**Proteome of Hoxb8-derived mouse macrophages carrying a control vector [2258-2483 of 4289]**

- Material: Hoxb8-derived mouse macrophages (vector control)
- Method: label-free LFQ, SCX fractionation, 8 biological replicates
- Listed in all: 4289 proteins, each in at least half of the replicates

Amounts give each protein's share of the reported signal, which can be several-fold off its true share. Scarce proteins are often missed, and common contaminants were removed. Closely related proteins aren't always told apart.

2258. Ube2z, Ubiquitin-conjugating enzyme E2 Z [43 ppm]
2259. Myef2, Myelin expression factor 2 [43 ppm]
2260. Znf326, DBIRD complex subunit ZNF326 [43 ppm]
2261. Ubl5, Ubiquitin-like protein 5 [43 ppm]
2262. Aldh6a1, Methylmalonate-semialdehyde/malonate-semialdehyde dehydrogenase [acylating], mitochondrial [43 ppm]
2263. Xrn2, 5'-3' exoribonuclease 2 [43 ppm]
2264. Ap2s1, AP-2 complex subunit sigma [43 ppm]
2265. Tor1b, Torsin-1B [43 ppm]
2266. Tcerg1, Transcription elongation regulator 1 [43 ppm]
2267. Mpst, 3-mercaptopyruvate sulfurtransferase [43 ppm]
2268. Prkab1, 5'-AMP-activated protein kinase subunit beta-1 [43 ppm]
2269. Grk2, Beta-adrenergic receptor kinase 1 [43 ppm]
2270. Polr2e, DNA-directed RNA polymerases I, II, and III subunit RPABC1 [43 ppm]
2271. Bid, BH3-interacting domain death agonist [43 ppm]
2272. Plod3, Multifunctional procollagen lysine hydroxylase and glycosyltransferase LH3 [43 ppm]
2273. Pnpt1, Polyribonucleotide nucleotidyltransferase 1, mitochondrial [43 ppm]
2274. Rbpj, Recombining binding protein suppressor of hairless [43 ppm]
2275. Sart3, Spliceosome associated factor 3, U4/U6 recycling protein [43 ppm]
2276. Mapre2, Microtubule-associated protein RP/EB family member 2 [43 ppm]
2277. Bag3, BAG family molecular chaperone regulator 3 [43 ppm]
2278. Abcf2, ATP-binding cassette sub-family F member 2 [43 ppm]
2279. Nudt9, ADP-ribose pyrophosphatase, mitochondrial [43 ppm]
2280. Eipr1, EARP and GARP complex-interacting protein 1 [42 ppm]
2281. Dguok, Deoxyguanosine kinase, mitochondrial [42 ppm]
2282. Arfgap1, ADP-ribosylation factor GTPase-activating protein 1 [42 ppm]
2283. Agpat5, 1-acyl-sn-glycerol-3-phosphate acyltransferase epsilon [42 ppm]
2284. Nub1, NEDD8 ultimate buster 1 [42 ppm]
2285. Sec23ip, SEC23-interacting protein [42 ppm]
2286. Adam8, Disintegrin and metalloproteinase domain-containing protein 8 [42 ppm]
2287. Ubxn6, UBX domain-containing protein 6 [42 ppm]
2288. Mtr, Methionine synthase [42 ppm]
2289. Samm50, Sorting and assembly machinery component 50 homolog [42 ppm]
2290. Mavs, Mitochondrial antiviral-signaling protein [42 ppm]
2291. Dpf2, Zinc finger protein ubi-d4 [42 ppm]
2292. Tpm4, Tropomyosin alpha-4 chain [42 ppm]
2293. Upf1, Regulator of nonsense transcripts 1 [42 ppm]
2294. Isoc2b, Isochorismatase domain-containing protein 2B [42 ppm]
2295. Stx8, Syntaxin-8 [42 ppm]
2296. Ppp4r2, Serine/threonine-protein phosphatase 4 regulatory subunit 2 [42 ppm]
2297. Erlin1, Erlin-1 [42 ppm]
2298. Smc4, Structural maintenance of chromosomes protein 4 [42 ppm]
2299. Kiaa0513, Uncharacterized protein KIAA0513 [42 ppm]
2300. Fip1l1, Pre-mRNA 3'-end-processing factor FIP1 [42 ppm]
2301. Abcd1, ATP-binding cassette sub-family D member 1 [42 ppm]
2302. Nup98, Nuclear pore complex protein Nup98-Nup96 [42 ppm]
2303. Crot, Peroxisomal carnitine O-octanoyltransferase [42 ppm]
2304. H2-K1/H2-D1, H-2 class I histocompatibility antigen, K-B alpha chain [42 ppm]
2305. Slirp, SRA stem-loop-interacting RNA-binding protein, mitochondrial [42 ppm]
2306. Exoc3, Exocyst complex component 3 [42 ppm]
2307. Plod1, Procollagen-lysine,2-oxoglutarate 5-dioxygenase 1 [42 ppm]
2308. Sun2, SUN domain-containing protein 2 [42 ppm]
2309. Trappc12, Trafficking protein particle complex subunit 12 [42 ppm, found in 7 of 8]
2310. Bet1, BET1 homolog [41 ppm, found in 7 of 8]
2311. Rap2a, Ras-related protein Rap-2a [41 ppm, found in 7 of 8]
2312. Abhd14b, Putative protein-lysine deacylase ABHD14B [41 ppm]
2313. Usp7, Ubiquitin carboxyl-terminal hydrolase 7 [41 ppm]
2314. Dmxl1, DmX-like protein 1 [41 ppm]
2315. Stx3, Syntaxin-3 [41 ppm]
2316. Sh3glb2, Endophilin-B2 [41 ppm]
2317. Coa7, Cytochrome c oxidase assembly factor 7 [41 ppm]
2318. Arsa, Arylsulfatase A [41 ppm]
2319. Tial1, Nucleolysin TIAR [41 ppm]
2320. Pds5a, Sister chromatid cohesion protein PDS5 homolog A [41 ppm]
2321. Fxr1, RNA-binding protein FXR1 [41 ppm]
2322. Alg1, Chitobiosyldiphosphodolichol beta-mannosyltransferase [41 ppm]
2323. Ggact, Gamma-glutamylaminecyclotransferase [41 ppm, found in 7 of 8]
2324. Hspa13, Heat shock 70 kDa protein 13 [41 ppm]
2325. Ifi204, Interferon-activable protein 204 [41 ppm]
2326. Lsg1, Large subunit GTPase 1 homolog [41 ppm]
2327. Stt3b, Dolichyl-diphosphooligosaccharide--protein glycosyltransferase subunit STT3B [41 ppm, found in 6 of 8]
2328. Add1, Alpha-adducin [41 ppm]
2329. Ndufs8, NADH dehydrogenase [ubiquinone] iron-sulfur protein 8, mitochondrial [41 ppm]
2330. Mrps15, Small ribosomal subunit protein uS15m [41 ppm]
2331. Ccdc50, Coiled-coil domain-containing protein 50 [41 ppm]
2332. Ikbkg, NF-kappa-B essential modulator [41 ppm]
2333. Ppp4r3a, Serine/threonine-protein phosphatase 4 regulatory subunit 3A [40 ppm]
2334. Tspan14, Tetraspanin-14 [40 ppm]
2335. Mrps35, Small ribosomal subunit protein mS35 [40 ppm]
2336. Ddx10, Probable ATP-dependent RNA helicase DDX10 [40 ppm, found in 4 of 8]
2337. Mrps22, Small ribosomal subunit protein mS22 [40 ppm]
2338. Micall2, MICAL-like protein 2 [40 ppm]
2339. Atp9b, Probable phospholipid-transporting ATPase IIB [40 ppm]
2340. Rbm12, RNA-binding protein 12 [40 ppm]
2341. Peak1, Inactive tyrosine-protein kinase PEAK1 [40 ppm]
2342. Inf2, Inverted formin-2 [40 ppm]
2343. Psmg1, Proteasome assembly chaperone 1 [40 ppm]
2344. Chkb, Choline/ethanolamine kinase [40 ppm, found in 7 of 8]
2345. Psip1, PC4 and SFRS1-interacting protein [40 ppm]
2346. Igbp1, Immunoglobulin-binding protein 1 [40 ppm]
2347. Nucks1, Nuclear ubiquitous casein and cyclin-dependent kinase substrate 1 [40 ppm]
2348. Rprd1b, Regulation of nuclear pre-mRNA domain-containing protein 1B [40 ppm]
2349. Smarcb1, SWI/SNF-related matrix-associated actin-dependent regulator of chromatin subfamily B member 1 [40 ppm]
2350. Cirbp, Cold-inducible RNA-binding protein [40 ppm]
2351. Cd180, CD180 antigen [40 ppm]
2352. Mroh1, Maestro heat-like repeat-containing protein family member 1 [40 ppm]
2353. Bicd2, Protein bicaudal D homolog 2 [40 ppm]
2354. Atg12, Ubiquitin-like protein ATG12 [40 ppm]
2355. Mrpl3, Large ribosomal subunit protein uL3m [40 ppm]
2356. Luc7l3, Luc7-like protein 3 [40 ppm]
2357. Nfkb1, Nuclear factor NF-kappa-B p105 subunit [40 ppm]
2358. Spag7, Sperm-associated antigen 7 [40 ppm]
2359. Dop1b, Protein DOP1B [40 ppm]
2360. Mrps23, Small ribosomal subunit protein mS23 [40 ppm]
2361. Wdr5, WD repeat-containing protein 5 [40 ppm]
2362. Synj2, Synaptojanin-2 [40 ppm, found in 7 of 8]
2363. Rabgap1, Rab GTPase-activating protein 1 [40 ppm]
2364. Prpsap2, Phosphoribosyl pyrophosphate synthase-associated protein 2 [40 ppm]
2365. Cert1, Ceramide transfer protein [40 ppm]
2366. Esyt2, Extended synaptotagmin-2 [40 ppm]
2367. Themis2, Protein THEMIS2 [40 ppm]
2368. Tmem120a, Transmembrane protein 120A [40 ppm]
2369. Nipsnap2, Protein NipSnap homolog 2 [40 ppm]
2370. Surf6, Surfeit locus protein 6 [40 ppm]
2371. Sec23a, Protein transport protein Sec23A [40 ppm]
2372. Drg2, Developmentally-regulated GTP-binding protein 2 [40 ppm]
2373. Ddx42, ATP-dependent RNA helicase DDX42 [39 ppm]
2374. Cul3, Cullin-3 [39 ppm]
2375. Ndufa13, NADH dehydrogenase [ubiquinone] 1 alpha subcomplex subunit 13 [39 ppm]
2376. Wdr12, Ribosome biogenesis protein WDR12 [39 ppm]
2377. Ubl7, Ubiquitin-like protein 7 [39 ppm]
2378. Srp68, Signal recognition particle subunit SRP68 [39 ppm]
2379. Fmo5, Flavin-containing monooxygenase 5 [39 ppm, found in 7 of 8]
2380. Rab3il1, Guanine nucleotide exchange factor for Rab-3A [39 ppm]
2381. Stk38, Serine/threonine-protein kinase 38 [39 ppm]
2382. Ndufa9, NADH dehydrogenase [ubiquinone] 1 alpha subcomplex subunit 9, mitochondrial [39 ppm]
2383. Snx17, Sorting nexin-17 [39 ppm]
2384. Dhrs7b, Dehydrogenase/reductase SDR family member 7B [39 ppm]
2385. Tmed4, Transmembrane emp24 domain-containing protein 4 [39 ppm]
2386. Ccdc88b, Coiled-coil domain-containing protein 88B [39 ppm]
2387. Ppie, Peptidyl-prolyl cis-trans isomerase E [39 ppm]
2388. Srp19, Signal recognition particle 19 kDa protein [39 ppm]
2389. Sra1, Steroid receptor RNA activator 1 [39 ppm, found in 6 of 8]
2390. Gcat, 2-amino-3-ketobutyrate coenzyme A ligase, mitochondrial [39 ppm]
2391. Cul5, Cullin-5 [39 ppm]
2392. Rab2b, Ras-related protein Rab-2B [39 ppm]
2393. Mia3, Transport and Golgi organization protein 1 homolog [39 ppm]
2394. Tbc1d9b, TBC1 domain family member 9B [39 ppm]
2395. Tfam, Transcription factor A, mitochondrial [39 ppm]
2396. Dtd2, D-aminoacyl-tRNA deacylase 2 [39 ppm]
2397. Cpped1, Serine/threonine-protein phosphatase CPPED1 [39 ppm]
2398. Ttc1, Tetratricopeptide repeat protein 1 [39 ppm]
2399. Xpo7, Exportin-7 [39 ppm]
2400. Akap10, A-kinase anchor protein 10, mitochondrial [39 ppm]
2401. Trnt1, CCA tRNA nucleotidyltransferase 1, mitochondrial [39 ppm]
2402. Faf1, FAS-associated factor 1 [39 ppm]
2403. Camk1d, Calcium/calmodulin-dependent protein kinase type 1D [39 ppm]
2404. Chmp1b1/Chmp1b2, Charged multivesicular body protein 1B1 [39 ppm]
2405. Skic8, Superkiller complex protein 8 [39 ppm]
2406. Psmd10, 26S proteasome non-ATPase regulatory subunit 10 [39 ppm]
2407. Rab7b, Ras-related protein Rab-7b [39 ppm]
2408. Prkch, Protein kinase C eta type [39 ppm]
2409. Tmt1a, Methyltransferase like 7A1 [39 ppm]
2410. Fgd4, FYVE, RhoGEF and PH domain-containing protein 4 [39 ppm]
2411. Nfkb2, Nuclear factor NF-kappa-B p100 subunit [39 ppm]
2412. Gstt3, Glutathione S-transferase theta-3 [39 ppm, found in 7 of 8]
2413. Mrpl22, Large ribosomal subunit protein uL22m [39 ppm, found in 6 of 8]
2414. Arhgap30, Rho GTPase-activating protein 30 [39 ppm]
2415. Nubp2, Cytosolic Fe-S cluster assembly factor NUBP2 [38 ppm]
2416. Vps26c, Vacuolar protein sorting-associated protein 26C [38 ppm]
2417. Ndrg3, Protein NDRG3 [38 ppm]
2418. Gar1, H/ACA ribonucleoprotein complex subunit 1 [38 ppm]
2419. Vps45, Vacuolar protein sorting-associated protein 45 [38 ppm]
2420. Nup133, Nuclear pore complex protein Nup133 [38 ppm]
2421. Vps50, Syndetin [38 ppm]
2422. Dcaf8, DDB1- and CUL4-associated factor 8 [38 ppm]
2423. Arl2, ADP-ribosylation factor-like protein 2 [38 ppm]
2424. Clpx, ATP-dependent clpX-like chaperone, mitochondrial [38 ppm]
2425. Slc43a2, Large neutral amino acids transporter small subunit 4 [38 ppm]
2426. Umps, Uridine 5'-monophosphate synthase [38 ppm]
2427. Hmbs, Porphobilinogen deaminase [38 ppm]
2428. Cad, Multifunctional protein CAD [38 ppm]
2429. Ube2v2, Ubiquitin-conjugating enzyme E2 variant 2 [38 ppm]
2430. Map2k3, Dual specificity mitogen-activated protein kinase kinase 3 [38 ppm]
2431. Hint3, Adenosine 5'-monophosphoramidase HINT3 [38 ppm]
2432. Ndufa12, NADH dehydrogenase [ubiquinone] 1 alpha subcomplex subunit 12 [38 ppm]
2433. Ninj1, Ninjurin-1 [38 ppm]
2434. Smarce1, SWI/SNF-related matrix-associated actin-dependent regulator of chromatin subfamily E member 1 [38 ppm]
2435. Zmat2, Zinc finger matrin-type protein 2 [38 ppm]
2436. Spg21, Maspardin [38 ppm]
2437. Pcnp, PEST proteolytic signal-containing nuclear protein [38 ppm]
2438. Agpat4, 1-acyl-sn-glycerol-3-phosphate acyltransferase delta [38 ppm]
2439. Fyttd1, UAP56-interacting factor [38 ppm]
2440. Ikbkb, Inhibitor of nuclear factor kappa-B kinase subunit beta [38 ppm]
2441. Dnajc2, DnaJ homolog subfamily C member 2 [38 ppm]
2442. Emc7, Endoplasmic reticulum membrane protein complex subunit 7 [38 ppm]
2443. Golga5, Golgin subfamily A member 5 [37 ppm]
2444. Msrb2, Methionine-R-sulfoxide reductase B2, mitochondrial [37 ppm, found in 7 of 8]
2445. Tcof1, Treacle protein [37 ppm]
2446. Mki67, Proliferation marker protein Ki-67 [37 ppm]
2447. Tbc1d5, TBC1 domain family member 5 [37 ppm]
2448. Tbrg4, FAST kinase domain-containing protein 4 [37 ppm]
2449. Stat3, Signal transducer and activator of transcription 3 [37 ppm]
2450. Eif2b3, Translation initiation factor eIF2B subunit gamma [37 ppm]
2451. Fam136a, Protein FAM136A [37 ppm]
2452. Ly9, T-lymphocyte surface antigen Ly-9 [37 ppm]
2453. Gk, glycerol kinase [37 ppm]
2454. Lsm6, U6 snRNA-associated Sm-like protein LSm6 [37 ppm]
2455. Fam114a2, Protein FAM114A2 [37 ppm]
2456. Ttll12, Tubulin--tyrosine ligase-like protein 12 [37 ppm]
2457. Edc4, Enhancer of mRNA-decapping protein 4 [37 ppm]
2458. Gabarapl2, Gamma-aminobutyric acid receptor-associated protein-like 2 [37 ppm]
2459. Mccc2, Methylcrotonoyl-CoA carboxylase beta chain, mitochondrial [37 ppm]
2460. Gcc2, GRIP and coiled-coil domain-containing protein 2 [37 ppm]
2461. Rab3gap1, Rab3 GTPase-activating protein catalytic subunit [37 ppm]
2462. Gripap1, GRIP1-associated protein 1 [37 ppm]
2463. Hspbp1, Hsp70-binding protein 1 [37 ppm, found in 5 of 8]
2464. Gid8, Glucose-induced degradation protein 8 homolog [37 ppm]
2465. Urod, Uroporphyrinogen decarboxylase [37 ppm]
2466. Usp8, Ubiquitin carboxyl-terminal hydrolase 8 [37 ppm]
2467. Ctcf, Transcriptional repressor CTCF [37 ppm]
2468. Trex1, Three-prime repair exonuclease 1 [37 ppm, found in 5 of 8]
2469. Sash1, SAM and SH3 domain-containing protein 1 [36 ppm]
2470. Dkc1, H/ACA ribonucleoprotein complex subunit DKC1 [36 ppm]
2471. Ccdc90b, Coiled-coil domain-containing protein 90B, mitochondrial [36 ppm]
2472. Fkbp5, Peptidyl-prolyl cis-trans isomerase FKBP5 [36 ppm]
2473. Auh, Methylglutaconyl-CoA hydratase, mitochondrial [36 ppm]
2474. Map3k20, Mitogen-activated protein kinase kinase kinase 20 [36 ppm]
2475. Lpl, Lipoprotein lipase [36 ppm]
2476. Aarsd1, Alanyl-tRNA editing protein Aarsd1 [36 ppm]
2477. Safb, Scaffold attachment factor B1 [36 ppm]
2478. Cstf2, Cleavage stimulation factor subunit 2 [36 ppm]
2479. Larp7, La-related protein 7 [36 ppm]
2480. Trip12, E3 ubiquitin-protein ligase TRIP12 [36 ppm]
2481. Tubg1/Tubg2, Tubulin gamma-1 chain [36 ppm]
2482. Icam1, Intercellular adhesion molecule 1 [36 ppm]
2483. Lpcat2, Lysophosphatidylcholine acyltransferase 2 [36 ppm]